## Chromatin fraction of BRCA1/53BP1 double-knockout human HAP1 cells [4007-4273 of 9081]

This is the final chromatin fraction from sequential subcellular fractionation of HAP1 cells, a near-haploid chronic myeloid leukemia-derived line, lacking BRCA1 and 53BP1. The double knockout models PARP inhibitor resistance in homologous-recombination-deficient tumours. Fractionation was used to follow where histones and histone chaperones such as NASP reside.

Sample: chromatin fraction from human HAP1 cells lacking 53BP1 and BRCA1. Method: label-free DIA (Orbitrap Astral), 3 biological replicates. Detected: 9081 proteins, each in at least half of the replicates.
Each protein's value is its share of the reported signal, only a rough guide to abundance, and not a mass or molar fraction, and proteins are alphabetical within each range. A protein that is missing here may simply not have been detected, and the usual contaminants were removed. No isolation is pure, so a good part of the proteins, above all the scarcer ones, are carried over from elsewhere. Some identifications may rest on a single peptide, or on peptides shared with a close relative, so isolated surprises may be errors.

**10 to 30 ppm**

| Gene | Annotated in |
| --- | --- |
| ABCC10/ABCC5 | cell membrane and basolateral cell membrane |
| ACSL4 | mitochondrion and peroxisome |
| ADCY3 | cell membrane and cytoplasm |
| ADISSP | secreted |
| AGO2/AGO1/AGO3 | cytoplasm and p-body |
| AKR1B10/AKR1B15 | lysosome and secreted |
| ALAS1 | mitochondrion |
| ALG10B/ALG10 | endoplasmic reticulum |
| ANAPC4 | nucleus |
| APPL2 | early endosome membrane and nucleus |
| ARB2A | nucleus and cytoplasm |
| ARID4B | nucleus and cytoplasm |
| ASAP2 | cytoplasm and Golgi |
| ATF6 | endoplasmic reticulum and Golgi |
| ATP6V1G1 | apical cell membrane |
| ATP7A | Golgi and cell membrane |
| ATP8A1 | cytoplasmic vesicle and secretory vesicle |
| BAG5 |  |
| BANP | nucleus and cytoplasm |
| BAZ2A | nucleus and nucleolus |
| BCL2L12 |  |
| BICD2 | Golgi and cytoplasm |
| BMI1/PCGF2 | nucleus and cytoplasm |
| BOLA2 | cytoplasm and nucleus |
| BRMS1 | nucleus and cytoplasm |
| BROX | nucleus |
| C2CD2 | membrane |
| CARNMT1 | cytoplasm and cytosol |
| CASC3 | cytoplasm and perinuclear region |
| CCDC134 | endoplasmic reticulum and secreted |
| CCDC28B | cytoplasm and cytoskeleton |
| CCDC9 |  |
| CCNYL1 | cell membrane |
| CD99L2 | cell membrane and cell junction |
| CDC20 | cytoplasm and cytoskeleton |
| CDCA7L | cytoplasm and nucleus |
| CENPE | chromosome and centromere |
| CEP78 | cytoplasm and cytoskeleton |
| CHMP3 | cytoplasm and cytosol |
| CIBAR1 | cytoplasm and cytoskeleton |
| CIZ1 | nucleus |
| CKS1B |  |
| CLDN1 | cell junction and tight junction |
| CLN5 | lysosome and membrane |
| CNOT7 | nucleus and cytoplasm |
| CNTNAP1 | membrane and cell junction |
| COG8 | Golgi |
| COL2A1 | secreted and extracellular space |
| COQ6 | mitochondrion and Golgi |
| CORO1A | cytoplasm and cytoskeleton |
| CRYZL1 | early endosome |
| CSNK1D | cytoplasm and nucleus |
| CTIF | cytoplasm and perinuclear region |
| CYSTM1 | membrane |
| DGCR8 | nucleus and nucleolus |
| DHRS1 | endoplasmic reticulum |
| DLG5 | cell junction and cell membrane |
| DNAJC10 | endoplasmic reticulum |
| DNTTIP1 | nucleus |
| DOLK | endoplasmic reticulum |
| DRG2 | nucleus and cytoplasm |
| DSN1 | nucleus and chromosome |
| EMC9 | endoplasmic reticulum |
| ESRRA | nucleus and cytoplasm |
| ESS2 | nucleus |
| FBXO28 | chromosome and centromere |
| FDX1 | mitochondrion |
| FIBP | nucleus and endomembrane system |
| FIRRM | chromosome and centromere |
| FIS1 | mitochondrion and peroxisome |
| FNTA |  |
| GATC | mitochondrion |
| GBF1 | Golgi and endoplasmic reticulum |
| GHDC | endoplasmic reticulum and nucleus |
| GLRX5 | mitochondrion |
| GORAB | cytoplasm and Golgi |
| GPAT3 | endoplasmic reticulum |
| GPHN | postsynaptic cell membrane and cell membrane |
| GPR107 | cell membrane and Golgi |
| GRN | secreted and lysosome |
| GSTA4 | cytoplasm |
| GTPBP6 |  |
| HAUS4 | cytoplasm and cytoskeleton |
| HDAC3 | nucleus and chromosome |
| HDDC2 |  |
| HEATR3 |  |
| HEBP2 | cytoplasm and mitochondrion |
| HERC2 | cytoplasm and cytoskeleton |
| HSPA12A | cytoplasm and nucleus |
| ICE1 | nucleus and cajal body |
| ING5 | nucleus and chromosome |
| INPP5K | endoplasmic reticulum and cytoplasm |
| IQGAP2 |  |
| ISCA1 | mitochondrion |
| KANSL3 | nucleus and mitochondrion |
| KDM3B/KDM3A | nucleus |
| KHDRBS3 | nucleus |
| LANCL1 | cytoplasm and cell membrane |
| LANCL2 | nucleus and cytoplasm |
| LDB1 | nucleus |
| LDB2/LDB1 | nucleus |
| LIAS | mitochondrion |
| LMF2 | endoplasmic reticulum |
| LPGAT1 | endoplasmic reticulum |
| LRP1/LRP6/LRP5 | cell membrane and membrane |
| LRRN1 | membrane |
| LZIC |  |
| MAP7 | cytoplasm and perinuclear region |
| MCUR1 | mitochondrion |
| MEA1 |  |
| MED18 | nucleus |
| MED20 | nucleus |
| METAP2 | cytoplasm |
| METTL13 | cytoplasm and nucleus |
| MFHAS1 | cytoplasm |
| MIGA2 | mitochondrion |
| MMS19 | nucleus and cytoplasm |
| MMS22L | nucleus and chromosome |
| MPP7 | membrane and lateral cell membrane |
| MSL1 | nucleus and nucleoplasm |
| MT-ATP6 | mitochondrion |
| MTF2 | nucleus |
| MTFR1L | mitochondrion |
| MTM1 | cytoplasm and cell membrane |
| MTMR1 | cell membrane and cytoplasm |
| MTO1 | mitochondrion |
| MYL3 |  |
| NAA40 | cytoplasm and nucleus |
| NCK1 | cytoplasm and endoplasmic reticulum |
| NDUFB7 | mitochondrion |
| NECAP2 | cytoplasmic vesicle and clathrin-coated vesicle membrane |
| NF2 | cell projection and filopodium membrane |
| NHSL1 |  |
| NOP10 | nucleus and nucleolus |
| NQO1 | cytoplasm and cytosol |
| NT5DC1 |  |
| NUBP1 | cytoplasm and nucleus |
| OGDHL | mitochondrion |
| OGFOD3 | membrane |
| ORC3 | nucleus and chromosome |
| ORC6 | nucleus |
| OSGEPL1 | mitochondrion |
| PAAF1 |  |
| PAK1/PAK3 | cytoplasm and cell junction |
| PALD1 | cytoplasm and cytosol |
| PARG | nucleus and cytoplasm |
| PARS2 | mitochondrion |
| PBX1 | nucleus |
| PCBD1 | cytoplasm and nucleus |
| PCF11 | nucleus |
| PDE4DIP | Golgi and cytoplasm |
| PDXK | cytoplasm and cytosol |
| PEPD |  |
| PIK3C2A | cell membrane and cytoplasmic vesicle |
| PIK3R4 | late endosome and cytoplasmic vesicle |
| PIP4K2A | cell membrane and nucleus |
| PKMYT1 | endoplasmic reticulum and Golgi |
| PLS1 | cytoplasm and cell projection |
| PNPLA8 | endoplasmic reticulum and mitochondrion |
| PNPO |  |
| POMGNT1 | Golgi |
| POP7 | nucleus and nucleolus |
| PPIG | nucleus |
| PPP1R12B | cytoplasm and cytoskeleton |
| PPP1R13L | cytoplasm and nucleus |
| PPP1R2/PPP1R2B |  |
| PSMB8 | cytoplasm and nucleus |
| PSME3IP1 | nucleus |
| PTK2 | cell junction and focal adhesion |
| PTPRU | cell junction and cell membrane |
| PWWP2A | nucleus |
| QRICH1 | nucleus and cytoplasm |
| RAB3GAP2 | cytoplasm and endoplasmic reticulum |
| RABEP1 | cytoplasm and early endosome |
| RADX | chromosome |
| RANBP9 | cytoplasm and nucleus |
| RBM27 | cytoplasm and nucleus |
| RECQL5 | nucleus and nucleoplasm |
| RELL1 | cell membrane |
| RETREG3 | endoplasmic reticulum |
| RFLNB | cytoplasm and cytoskeleton |
| RGPD5 | cytoplasm |
| RIOK1 | cytoplasm and cytosol |
| RIOK2 | cytoplasm |
| RMC1 | lysosome and late endosome membrane |
| RMND1 | mitochondrion |
| RPIA |  |
| RPL7L1 |  |
| RPS6KA3 | nucleus and cytoplasm |
| RPUSD3 | mitochondrion |
| RUNX3 | nucleus and cytoplasm |
| SAAL1 | nucleus |
| SCD5 | endoplasmic reticulum |
| SELENOF | endoplasmic reticulum |
| SELENON | endoplasmic reticulum |
| SEMA4C | postsynaptic density membrane and cytoplasmic vesicle |
| SENP7 | cytoplasm |
| SEPTIN10 | cytoplasm and cytoskeleton |
| SFXN4 | mitochondrion |
| SHMT1 | cytoplasm |
| SHTN1 | perikaryon and cell projection |
| SLBP | cytoplasm and nucleus |
| SLC17A5 | basolateral cell membrane and cytoplasmic vesicle |
| SLC25A33/SLC25A36 | mitochondrion |
| SLC35A1 | Golgi |
| SLC39A6 | cell membrane and cell projection |
| SMAP1 | cell membrane |
| SNX17 | cytoplasm and early endosome |
| SPR | cytoplasm |
| STAMBP | nucleus and membrane |
| STK39 | cytoplasm and nucleus |
| STRN4 | cytoplasm |
| STX16 | Golgi and cytoplasm |
| STXBP5 | cytoplasm and cell membrane |
| SUFU | cytoplasm and nucleus |
| SURF6 | nucleus and nucleoplasm |
| SWAP70 | cytoplasm and cell membrane |
| TACC1/TACC2 | cytoplasm and nucleus |
| TAF1/TAF1L | nucleus |
| TAF9B | nucleus |
| TAMM41 | mitochondrion |
| TAOK1/TAOK3 | cytoplasm |
| TATDN1 | nucleus |
| TBC1D25 | cytoplasm and cytoplasmic vesicle |
| TEFM | mitochondrion |
| TERF1 | nucleus and cytoplasm |
| TFAP4 | nucleus |
| TFCP2 | nucleus |
| TGS1 | cytoplasm and nucleus |
| THADA |  |
| TMCO3 | membrane |
| TMEM135 | mitochondrion and peroxisome |
| TMEM179B | membrane |
| TMEM258 | membrane and endoplasmic reticulum |
| TNFRSF10A | cell membrane and membrane raft |
| TNS3/TNS1/TNS2 | cell junction and focal adhesion |
| TOPBP1 | nucleus and chromosome |
| TP53 | cytoplasm and nucleus |
| TP53BP2/PPP1R13B | cytoplasm and perinuclear region |
| TP53RK | cytoplasm and nucleus |
| TRIO | cytoplasm and cell projection |
| TRMT61B | mitochondrion |
| TRMU | mitochondrion |
| TTC14 |  |
| TYW5 |  |
| UBE2R2 |  |
| UBFD1 |  |
| UBP1 | nucleus |
| UBXN6 | cytoplasm and cytosol |
| UCKL1 | cytoplasm and nucleus |
| UIMC1 | nucleus |
| UNC93B1 | endoplasmic reticulum and endosome |
| USE1 | endoplasmic reticulum |
| USP3 | nucleus and cytoplasm |
| VANGL1 | cell membrane |
| VASP | cytoplasm and cytoskeleton |
| VMA12 | cytoplasmic vesicle and copi-coated vesicle membrane |
| WASF2 | cytoplasm and cytoskeleton |
| WDR44 | cytoplasm and cytosol |
| WDR70 |  |
| YEATS2 | nucleus |
| YTHDC2 | cytoplasm and perinuclear region |
| ZC3H10 | nucleus |
| ZC3H4 | chromosome |
| ZC3H7A | nucleus |
| ZNF385B | nucleus |
| ZSWIM9 |  |